Title: Hmces – Abasic site processing protein HMCES, Mus musculus [Q8R1M0]

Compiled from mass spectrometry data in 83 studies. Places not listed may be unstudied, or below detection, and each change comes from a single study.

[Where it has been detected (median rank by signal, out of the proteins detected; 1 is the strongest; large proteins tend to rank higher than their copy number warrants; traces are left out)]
  late 1-cell embryo  no. 1200 of 5200 (2 studies, 890 to 1500)
  pluripotent stem cells  no. 1400 of 7000 (1 study)
  spermatocytes  no. 1600 of 7000 (1 study)
  MII oocytes  no. 1500 of 5200 (3 studies, 950 to 1600)
  oocytes  no. 1400 of 3600 (3 studies, 850 to 2400)
  CGR8 cells  no. 1900 of 6000 (1 study)
  embryonic stem cells  no. 1800 of 5100 (22 studies, middle half 1400 to 2600)
  late 2-cell embryo  no. 1900 of 5200 (2 studies, 1500 to 2300)
  1-cell embryo  no. 1400 of 2500 (1 study)
  gastruloids  no. 2100 of 5000 (1 study)
  spermatogonia  no. 2500 of 5900 (2 studies, 2000 to 3000)
  Pfa1 cells  no. 2200 of 4100 (1 study)
  full-grown oocytes  no. 2300 of 3400 (1 study)
  embryonic fibroblasts  no. 3400 of 6900 (5 studies, 2200 to 4600)
  lung adenocarcinoma cells  no. 3100 of 5500 (1 study)
  C2C12 cells  no. 3600 of 7200 (1 study)
  CD8+ T cells  no. 3800 of 7700 (3 studies, 3400 to 4900)
  testis  no. 4300 of 8900 (2 studies, 3900 to 4700)
  B16-F10 cells  no. 4100 of 7400 (1 study)
  neural progenitor cells  no. 3800 of 6300 (1 study)
  MutuDC cells  no. 3900 of 6400 (1 study)
  small cell lung cancer cells  no. 3800 of 5700 (1 study)
  round spermatids  no. 4100 of 6100 (2 studies, 3500 to 4600)
  Hepa 1-6 cells  no. 4600 of 7800 (1 study)
  hepatoma cells  no. 5100 of 8600 (1 study)
  Th2 cells  no. 4700 of 7200 (1 study)
  CD4+ T cells  no. 4700 of 7100 (3 studies, 4000 to 5100)
  NIH-3T3 cells  no. 4600 of 6800 (1 study)
  muscle stem cells  no. 4700 of 6900 (1 study)
  posterior presomitic mesoderm  no. 5000 of 7400 (1 study)
  anterior presomitic mesoderm  no. 5100 of 7500 (1 study)
  somites  no. 5100 of 7500 (1 study)
  MIN6 cells  no. 5400 of 8300 (1 study)
  blood progenitor cells  no. 5400 of 8300 (1 study)
  glomeruli  no. 6700 of 9700 (1 study)

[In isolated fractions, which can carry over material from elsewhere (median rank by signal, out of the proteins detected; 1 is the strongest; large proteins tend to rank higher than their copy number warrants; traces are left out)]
  RAW264.7 cells, phagosomes  no. 390 of 2800 (1 study)
  embryonic stem cells, chromatin  no. 480 of 3500 (3 studies, 260 to 550)
  embryonic stem cells, nucleus  no. 1900 of 6700 (1 study)

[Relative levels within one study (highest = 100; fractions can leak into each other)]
  late 1-cell embryo 100, MII oocytes 96, late 2-cell embryo 53, 4-cell embryo 32, down to blastocyst 6

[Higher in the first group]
  mouse C3H10T1/2 cells | Acly shRNA knockdown vs control | 1.7× (n=3)
  mouse embryonic fibroblasts and early iPSC colonies during reprogramming with Yamanaka factors | day 3 vs day 0 of reprogramming, wild-type | 2.3× (n=3)
  mouse embryonic stem cells (E14TG2a) differentiated towards epiblast-like cells | 24 h of epiblast-like cell induction vs untreated | 2.2× (n=4)
  mouse E14Tg2a embryonic stem cells | serum/LIF steady state vs 2iL ground state | 1.6× (n=3)
  mouse E14Tg2a embryonic stem cells | 2iL to serum/LIF for 1 day vs 2iL | 3.1× (n=3)
  mouse E14Tg2a embryonic stem cells | CHIR99021 only (PD0325901 withdrawn) for 1 day vs 2iL | 2.2× (n=3)
  mouse CCE embryonic stem cells | wild-type LSD1 rescue vs Lsd1 knockout | 1.8× (n=4)
  mouse CCE embryonic stem cells | catalytic-mutant LSD1 (A540E/K662A) rescue vs Lsd1 knockout | 1.5× (n=4)
  intestinal epithelial cells isolated from the colon of mice | wild-type Citrobacter rodentium infection vs uninfected | 1.4× (n=2)
  mouse kidney medullary (KM) cells | ethanol vs untreated, in wild-type cells | quantified only in WT EtOH (n=3)
  mouse kidney medullary (KM) cells | ethanol vs untreated, in Bbs4 knockout cells | quantified only in Bbs4 KO EtOH (n=3)
  oocytes isolated from mouse ovaries | postnatal day 5 vs day 2 | 7.7× (n=6)
  oocytes isolated from mouse ovaries | postnatal day 15 vs day 10 | 1.8× (n=6)
  pancreas of mice | cerulein-induced acute pancreatitis vs sham | quantified only in AP (n=6)
  sorted male germ cells from mouse testis | round spermatids vs late diplotene spermatocytes | 6.6× (n=3)

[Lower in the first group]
  mouse oocytes and preimplantation embryos | 8-cell embryo vs 4-cell embryo | 2× (n=3)
  primary B cells from mouse lymph nodes | activated vs naive | 3× (n=3)
  B cells purified from lymph nodes of adult C57BL/6 mice | anti-CD40 + IL-4 (40 h) vs naive | 4.8× (n=3)
  B cells purified from lymph nodes of adult C57BL/6 mice | anti-IgM (40 h) vs naive | 3× (n=3)
  B cells purified from lymph nodes of adult C57BL/6 mice | anti-IgM + anti-CD40 (40 h) vs naive | quantified only in naive (n=3)
  B cells purified from lymph nodes of adult C57BL/6 mice | anti-IgM + anti-CD40 + IL-4 (40 h) vs naive | 17× (n=3)
  B cells purified from lymph nodes of adult C57BL/6 mice | anti-IgM + IL-4 (40 h) vs naive | 4.4× (n=3)
  membrane fraction of bone marrow cells from INR leukemic mice cultured ex vivo | methyl beta-cyclodextrin (6 h) vs vehicle | 1.5× (n=3)
  cytoplasmic fraction of bone marrow cells from INR leukemic mice co-cultured with bone marrow endothelial cells | Compound 27 Elovl1 inhibitor (5 days) vs vehicle | 1.9× (n=3)
  mouse embryonic fibroblasts and early iPSC colonies during reprogramming with Yamanaka factors | CYLD-deficient vs wild-type, day 3 of reprogramming | 2.5× (n=3)
  mouse embryonic fibroblasts and early iPSC colonies during reprogramming with Yamanaka factors | CYLD-deficient vs wild-type, day 4 of reprogramming | 2.1× (n=3)
  cultured early preimplantation embryos of mice | cycloheximide (9 h) vs untreated (9 h) | 2× (n=2)
  cultured early preimplantation embryos of mice | cycloheximide (12 h) vs untreated (12 h) | 3.3× (n=2)
  mouse embryonic stem cells (E14TG2a) differentiated towards epiblast-like cells | 48 h of epiblast-like cell induction vs untreated | 2.3× (n=4)
  mouse embryonic stem cells (E14TG2a) differentiated towards epiblast-like cells | 72 h of epiblast-like cell induction vs untreated | 4.1× (n=4)
  mouse E14Tg2a embryonic stem cells | epiblast-like stem cells (72 h) vs 2iL ground state | 1.6× (n=3)
  chromatin purified by SPACE from 46C mouse embryonic stem cells | 2i + LIF medium vs serum + LIF medium | 2× (n=2)
  46C mouse embryonic stem cells | 2i + LIF medium vs serum + LIF medium | 2.4× (n=2)
  mouse CCE embryonic stem cells | Lsd1 knockout vs wild type | 1.8× (n=4)
  epiblast-like cells differentiated for 48 h from mouse J1 embryonic stem cells vs naive mouse J1 embryonic stem cells cultured in 2i/LIF | epiblast-like cells (48 h differentiation) vs naive embryonic stem cells, both wild type | 5.4× (n=3)
  mouse EPP2 pancreatic cancer cells with doxycycline-induced Cas9 | Elp3 knockout vs control, both with 50 nM rapamycin | 1.7× (n=5)
  mouse EPP2 pancreatic cancer cells with doxycycline-induced Cas9 | 50 nM rapamycin (40 h) vs DMSO in Ctu1 knockout cells | 1.7× (n=5)
  mouse EPP2 pancreatic cancer cells with doxycycline-induced Cas9 | 50 nM rapamycin (40 h) vs DMSO in Elp3 knockout cells | 1.7× (n=5)
  mouse embryonic stem cell-derived gastruloids | 48 h vs 0 h | 3.8× (n=3)
  mouse embryonic stem cell-derived gastruloids | 72 h vs 0 h | 3.8× (n=3)
  mouse embryonic stem cell-derived gastruloids | 96 h vs 0 h | 1.7× (n=3)
  mouse embryonic stem cell-derived gastruloids | 120 h vs 0 h | 2.7× (n=3)
  mouse Hepa1-6 hepatoma cells | 6-AN/Cys@ZIF-8 (24 h) vs untreated | 2.8× (n=4)
  late 2-cell embryos of B6D2F1 mice vs late 1-cell embryos of B6D2F1 mice | late 2-cell embryos vs late 1-cell embryos | 1.8× (n=2)
  mouse oocytes and preimplantation embryos | late 2-cell embryo vs late 1-cell embryo | 1.9× (n=3)
  cultured primary mouse mast cells | IL-4 vs untreated | 1.8× (n=4)
  cultured primary mouse mast cells | IgE and IL-4 vs untreated | 1.9× (n=4)
  cultured primary mouse mast cells | IL-4 and IL-33 vs untreated | 2× (n=4)
  cultured primary mouse mast cells | IgE, IL-4 and IL-33 vs untreated | 2.4× (n=4)
  mouse MBEC4 brain microvascular endothelial cells | low arginine vs normal arginine medium, both with GCN2iB | 1.8× (n=3)
  MutuDC dendritic cell line from mouse | CpG vs mock | 2.5× (n=3)
  MutuDC dendritic cell line from mouse | bafilomycin A1 vs mock | 1.7× (n=3)
  sorted male germ cells from mouse testis | early diplotene vs late pachytene spermatocytes | 2× (n=3)
  murine T cells | hypoxia vs normoxia, wild type | 2.2× (n=4)

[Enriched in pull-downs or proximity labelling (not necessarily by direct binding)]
  anti-FLAG pull-downs from crosslinked chromatin of mouse embryonic stem cells | wild-type Morc3-3xFLAG rescue pull-down vs untagged control pull-down | quantified only in Morc3 wt rescue (n=3)
  anti-TET1 ChIP-MS pull-downs from mouse embryonic stem cells grown in serum plus LIF | TET1 pull-down from wild-type cells vs Tet1 knockout cells | quantified only in wild type (n=3)
  streptavidin pull-downs of biotinylated proteins from nuclei of mouse embryonic stem cells | full-length ZFP57-TurboID pull-down vs TurboID alone | 6.2× (n=4)

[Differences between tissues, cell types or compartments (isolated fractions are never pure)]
  mouse neural stem cells | nucleus vs whole cell input | 1.7× lower (n=4)

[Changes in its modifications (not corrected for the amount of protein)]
  S302 phosphorylation (Q8R1M0): mouse Ba/F3 pro-B cells expressing JAK2 V617F | Ybx1 shRNA knockdown vs non-targeting shRNA | 3.6× lower (n=4)